== NFATC3, Nuclear factor of activated T-cells, cytoplasmic 3, Homo sapiens [Q12968] ==

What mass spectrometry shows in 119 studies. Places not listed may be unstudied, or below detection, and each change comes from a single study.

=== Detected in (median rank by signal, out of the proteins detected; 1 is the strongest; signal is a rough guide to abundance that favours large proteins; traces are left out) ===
• endothelial colony forming cells	no. 2000 of 8300 (1 study)
• skin-derived mast cells	no. 1600 of 4100 (1 study)
• colon cancer cells	no. 2100 of 6100 (1 study)
• CD4+ CAR-T cells	no. 2200 of 5100 (1 study)
• cervical squamous cell carcinoma cells	no. 2600 of 6300 (1 study)
• JJN-3 cells	no. 3000 of 8400 (1 study)
• iPSC-derived midbrain progenitor cells	no. 2800 of 6700 (1 study)
• NALM-6 cells	no. 3100 of 8100 (1 study)
• T cells	no. 1900 of 3000 (1 study)
• K562 cells	no. 3200 of 7100 (13 studies, middle half 2700 to 5100)
• A549 cells	no. 3700 of 8000 (3 studies, 2700 to 6100)
• T-ALL cells	no. 3600 of 7500 (1 study)
• SEM cells	no. 3800 of 8100 (1 study)
• RC-K8 cells	no. 3800 of 7800 (1 study)
• CD4+ T cells	no. 3800 of 7700 (2 studies, 2800 to 4800)
• KBM-7 cells	no. 3900 of 7500 (1 study)
• A549-ACE2 cells (Homo sapiens with Severe acute respiratory syndrome coronavirus 2)	no. 3100 of 4800 (1 study)
• U937 cells	no. 3700 of 6400 (1 study)
• HepG2 cells	no. 4100 of 8000 (2 studies, 2800 to 5500)
• OCI-Ly1 cells	no. 4100 of 7900 (1 study)
• MM.1S cells	no. 4200 of 8300 (1 study)
• H460 cells	no. 3800 of 6500 (1 study)
• Jurkat cells	no. 4100 of 7500 (8 studies, middle half 3400 to 5200)
• SW620 cells	no. 4000 of 7200 (1 study)
• cancer cell lines	no. 4100 of 7300 (1 study)
• MDA-MB-468 cells	no. 5000 of 11000 (1 study)
• THP-1 macrophages	no. 4000 of 7100 (1 study)
• U2OS cells	no. 4100 of 7100 (2 studies, 2900 to 5300)
• THP-1 macrophages (Homo sapiens with Vaccinia virus)	no. 4200 of 7200 (1 study)
• U1 cells (Homo sapiens with Human immunodeficiency virus 1)	no. 3900 of 6400 (1 study)
• CD4+CCR6- T cells	no. 3500 of 5000 (1 study)
• memory T cells	no. 3700 of 5500 (1 study)
• aortic smooth muscle cells	no. 3600 of 5300 (1 study)
• MD55A3 cells	no. 4500 of 7700 (1 study)
• peripheral blood mononuclear cells	no. 4200 of 6500 (2 studies, 4100 to 4200)
• MIA PaCa-2 cells	no. 4300 of 7000 (1 study)
• HEK293 cells	no. 4700 of 7700 (5 studies, 1800 to 7000)
• Huh7 cells	no. 4900 of 8600 (2 studies, 3200 to 6700)
• NCI-H929 cells	no. 4900 of 8500 (1 study)
• Merkel cell carcinoma xenograft tumor (Homo sapiens with Mus musculus)	no. 5600 of 11000 (1 study)
• BT-549 cells	no. 4700 of 7500 (1 study)
• LP-1 cells	no. 5000 of 8100 (1 study)
• HEK293T cells	no. 4800 of 7400 (6 studies, 3100 to 5800)
• MCF7 and T47D cells	no. 4800 of 7400 (1 study)
• MV4-11 cells	no. 5200 of 8400 (2 studies, 4800 to 5500)
• HCT116 cells	no. 5300 of 8800 (4 studies, 3000 to 5700)
• HAP1 cells	no. 5200 of 8300 (2 studies, 4800 to 5600)
• BT-20 cells	no. 5200 of 8100 (1 study)
• Ewing sarcoma cells	no. 5000 of 7300 (1 study)
• Flp-In T-REx 293 cells	no. 5300 of 8300 (1 study)
• hESC-derived organoids	no. 5000 of 7200 (1 study)
• induced pluripotent stem cells	no. 5200 of 7900 (1 study)
• A375 cells	no. 5600 of 9000 (1 study)
• urothelial cells	no. 5200 of 7500 (1 study)
• urothelial cells (Homo sapiens with BK polyomavirus)	no. 5200 of 7500 (1 study)
• LS180 cells	no. 6200 of 11000 (1 study)
• OPM-2 cells	no. 5700 of 8100 (1 study)
• SK-MEL-28 cells	no. 6800 of 11000 (1 study)
• kidney tubular epithelial cells	no. 6300 of 9200 (1 study)
• 1321N1 cells	no. 7100 of 11000 (1 study)
• D283 Med cells	no. 6700 of 9600 (1 study)

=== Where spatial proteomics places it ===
• cytosol	NCI-H2009 cells

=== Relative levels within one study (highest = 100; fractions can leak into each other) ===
• haematopoietic and lymphoid cancer cell lines 100, autonomic ganglia cancer cell lines 53, breast cancer cell lines 47, stomach cancer cell lines 39, down to upper aerodigestive tract cancer cell lines 21
• BT-20 cells 100, SUM149PT cells 93, CAL-51 cells 91, MCF7 cells 81, down to HCC1143 cells 56
• TALL-104 cells 100, COG-LL-317 cells 91, P12-ICHIKAWA cells 89, MOLT-17 cells 85, down to MHH-CALL-2 cells 33

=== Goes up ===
• tazemetostat vs DMSO, wild-type HIV-1 infection [human CD4+ T cells infected in vitro with wild-type HIV-1]: 1.6-fold (n=6)
• chronic heat stress 39 °C for 1 day vs 37 °C, Hsp90α knockout [human HEK293T cells]: 1.6-fold (n=3)
• sodium butyrate plus IL-5 (5 days) vs undifferentiated [human HL-60 clone 15 cells]: 3.7-fold (n=4)
• day 2 vs day 0 of neuronal differentiation [H9 human embryonic stem cells differentiating into induced neurons by NGN2 induction]: 1.5-fold (n=2)
• day 4 vs day 0 of neuronal differentiation [H9 human embryonic stem cells differentiating into induced neurons by NGN2 induction]: 1.8-fold (n=2)
• day 6 vs day 0 of neuronal differentiation [H9 human embryonic stem cells differentiating into induced neurons by NGN2 induction]: 1.9-fold (n=2)
• day 8 vs day 0 of neuronal differentiation [H9 human embryonic stem cells differentiating into induced neurons by NGN2 induction]: 2.1-fold (n=2); this study has 2 more such comparisons
• passage 0 vs day 17 of differentiation [human induced pluripotent stem cells differentiated into keratinocytes in culture]: 1.5-fold (n=5)
• day 3 of neuronal differentiation vs undifferentiated iPSCs [human KOLF2.1J iPSCs differentiated into neurons in culture]: 1.8-fold (n=5)

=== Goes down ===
• EBV infection (2 days) vs uninfected [primary B cells isolated from human peripheral blood and cultured]: 1.4-fold (n=3)
• EBV infection (4 days) vs uninfected [primary B cells isolated from human peripheral blood and cultured]: 1.4-fold (n=3)
• EBV infection (7 days) vs uninfected [primary B cells isolated from human peripheral blood and cultured]: 1.5-fold (n=3)
• EBV infection (14 days) vs uninfected [primary B cells isolated from human peripheral blood and cultured]: 1.7-fold (n=3)
• EBV infection (28 days) vs uninfected [primary B cells isolated from human peripheral blood and cultured]: 1.8-fold (n=3)
• STBD1 siRNA knockdown vs control siRNA [human clear cell renal cell carcinoma (ccRCC) cell line cells]: 2.9-fold (n=3)
• rosiglitazone vs solvent control [adipocytes differentiated in culture from stromal vascular fraction cells of human subcutaneous adipose tissue]: 2.1-fold (n=7)
• venetoclax-azacitidine resistant subline vs parental [human HL-60 acute myeloid leukemia cells]: 1.8-fold (n=4)
• replicative senescent vs proliferative, both ATP-supplemented [NP-40-insoluble fraction of human IMR90 lung fibroblasts]: 1.5-fold (n=4)
• day 7 of neuronal induction vs undifferentiated iPSCs [human iPSC-derived cells carrying doxycycline-inducible NGN2, cultured feeder-free]: quantified only in iPSC (n=3)
• day 10 of neuronal differentiation vs undifferentiated iPSCs [human KOLF2.1J iPSCs differentiated into neurons in culture]: 2-fold (n=5)
• A-83-01 vs no inhibitor, both with TGFb [human LX2 hepatic stellate cells]: 2.3-fold (n=3)
• E14 (1 µM, 18 h) vs DMSO [human MM.1S multiple myeloma cells]: 1.6-fold (n=4)
• PRLX-93936 (500 nM, 10 h) vs DMSO [human PANC-1 pancreatic cancer cells]: 2.1-fold (n=3)
• 5 uM brequinar (24 h) vs DMSO [human PaTu-8988T pancreatic cancer cells]: 1.4-fold (n=3)
• MPP8 knockout vs non-targeting control [human SK-N-BE2 neuroblastoma cells expressing Cas9]: quantified only in NTC control (n=3)
• Semliki Forest virus infection vs mock [human THP-1 cells]: 11-fold (n=4)

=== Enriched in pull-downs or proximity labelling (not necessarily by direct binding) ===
• TurboID-HMGB2 pull-down vs nuclear-localized TurboID control [streptavidin pull-downs of biotinylated proteins from human A375 melanoma cells expressing TurboID-HMGB2 vs streptavidin pull-downs of biotinylated proteins from human A375 melanoma cells expressing nuclear-localized TurboID]: 2.1-fold (n=3)
• anti-SND1 pull-down vs IgG, uninfected cells [co-immunoprecipitations from human A549-ACE2 cells]: 2.2-fold (n=2)
• anti-SND1 pull-down vs IgG, SARS-CoV-2 infected cells [co-immunoprecipitations from human A549-ACE2 cells]: 3.2-fold (n=2)
• His-VAPA pull-down vs His-GFP alone [His-tag pull-downs from cultured human cells]: 3.9-fold (n=4)
• GFP-TRIB3 pull-down vs GFP alone [anti-GFP pull-downs from human HEK293T cells transiently expressing GFP-fusion proteins]: 10-fold (n=3)
• GFP-TRIB3 N-terminal deletion pull-down vs GFP alone [anti-GFP pull-downs from human HEK293T cells transiently expressing GFP-fusion proteins]: 9.8-fold (n=3)
• GFP-TRIB3 C-terminal deletion pull-down vs GFP alone [anti-GFP pull-downs from human HEK293T cells transiently expressing GFP-fusion proteins]: 17-fold (n=3)
• NUDT5 Y74F-3xFlag pull-down vs untagged control pull-down [anti-FLAG pull-downs from human HEK293T cells]: 2.3-fold (n=3, technical repeats)
• UltraID-MALT1 wild type vs UltraID-P2A-MALT1 control [streptavidin pull-downs of biotin-labelled proteins from MALT1-knockout Jurkat cells reconstituted with UltraID constructs]: quantified only in UltraID-MALT1 wt (n=3)

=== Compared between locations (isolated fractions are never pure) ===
• nucleus vs cytosol, resting cells [Homo sapiens CD4+ T cells]: 2-fold lower (n=3)
• membrane/organelle fraction vs cytosol, resting cells [Homo sapiens CD4+ T cells]: 2.6-fold lower (n=3)

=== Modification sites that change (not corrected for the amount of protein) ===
• S1063 phosphorylation (Q12968): SCF (8 min) vs untreated [human skin-derived mast cells cultured from skin]: 1.8-fold higher (n=3)
• S1063 phosphorylation (Q12968): SCF (30 min) vs untreated [human skin-derived mast cells cultured from skin]: 2.4-fold higher (n=3)
• S1063 phosphorylation (Q12968): SCF (8 min) vs untreated [human skin-derived mast cells cultured from foreskin tissue]: 1.8-fold higher (n=3)
• S1063 phosphorylation (Q12968): SCF (30 min) vs untreated [human skin-derived mast cells cultured from foreskin tissue]: 2.4-fold higher (n=3)
• S240 phosphorylation (Q12968): 30 min anti-IgM stimulation vs unstimulated, both with DMSO solvent [human BL-2 Burkitt lymphoma cells]: 1.7-fold higher (n=2)
• S244 phosphorylation (Q12968): 30 min anti-IgM stimulation vs unstimulated, both with DMSO solvent [human BL-2 Burkitt lymphoma cells]: 4.3-fold higher (n=2)
• S248 phosphorylation (Q12968): 10% serum (10 min) vs untreated [human HaCaT cells]: 2-fold higher (n=4)
• S269 phosphorylation (Q12968): Salmonella infection (30 min) vs uninfected [human HCT116 cells]: 2.2-fold higher (n=3)
• S344 phosphorylation (Q12968): 30 min anti-IgM stimulation vs unstimulated, both with DMSO solvent [human BL-2 Burkitt lymphoma cells]: 3.2-fold higher (n=2)
• S344 phosphorylation (Q12968): 10% serum (10 min) vs untreated [human DLD-1 cells]: 170-fold higher (n=4)
• S344 phosphorylation (Q12968): 10% serum (10 min) vs untreated [human HaCaT cells]: 240-fold higher (n=4)
• S344 phosphorylation (Q12968): glucagon vs vehicle [human hepatocellular carcinoma cells, phosphopeptide-enriched]: 4-fold higher (n=4)
• S344 phosphorylation (Q12968): 10% serum (10 min) vs untreated [human MIA PaCa-2 cells]: 2.9-fold higher (n=4)
• S344 phosphorylation (Q12968): SCF (8 min) vs untreated [human skin-derived mast cells cultured from skin]: quantified only in SCF 8 min (n=3)
• S344 phosphorylation (Q12968): SCF (30 min) vs untreated [human skin-derived mast cells cultured from skin]: quantified only in SCF 30 min (n=3)
• S344 phosphorylation (Q12968): SCF (8 min) vs untreated [human skin-derived mast cells cultured from foreskin tissue]: quantified only in SCF 8 min (n=3)
• S344 phosphorylation (Q12968): SCF (30 min) vs untreated [human skin-derived mast cells cultured from foreskin tissue]: quantified only in SCF 30 min (n=3)
• S344 phosphorylation (Q12968): trametinib (1 µM, 2 h) vs DMSO [human WM239a melanoma cells stably expressing BRAF V600E]: 6.6-fold lower (n=4)
• S366 phosphorylation (Q12968): RICTOR shRNA vs scrambled shRNA, both after ionizing irradiation [human ACHN kidney cancer cells with RICTOR shRNA vs human ACHN kidney cancer cells with scrambled shRNA]: 4.5-fold higher (n=4)
• S366 phosphorylation (Q12968): 30 min anti-IgM stimulation vs unstimulated, both with DMSO solvent [human BL-2 Burkitt lymphoma cells]: 1.4-fold higher (n=2)
• S366 phosphorylation (Q12968): 10% serum (10 min) vs untreated [human BT-474 cells]: 2-fold higher (n=4)
• S366 phosphorylation (Q12968): 10% serum (10 min) vs untreated [human DLD-1 cells]: 2-fold higher (n=4)
• S366 phosphorylation (Q12968): Salmonella infection (30 min) vs uninfected [human HCT116 cells]: 1.6-fold higher (n=3)
• S366 phosphorylation (Q12968): brigatinib (2.5 µM, 24 h) vs untreated [human OVCAR-8 ovarian cancer cells]: 1.8-fold higher (n=3)
• S98 phosphorylation (Q12968): 10% serum (10 min) vs untreated [human ML-1 cells]: 6.9-fold lower (n=4)
• T343 phosphorylation (Q12968): trametinib (1 µM, 2 h) vs DMSO [human WM239a melanoma cells stably expressing BRAF V600E]: 8-fold lower (n=4)